## MAPK9 (Stress-activated protein kinase JNK) in Bos taurus

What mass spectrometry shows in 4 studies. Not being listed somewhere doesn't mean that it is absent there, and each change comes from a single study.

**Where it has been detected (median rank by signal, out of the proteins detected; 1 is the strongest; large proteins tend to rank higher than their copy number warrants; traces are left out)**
submandibular gland; no. 1300 of 3100 (1 study)
myoblasts; no. 2300 of 4800 (1 study)
kidney; no. 2800 of 5200 (1 study)
arcuate nucleus; no. 2900 of 4300 (1 study)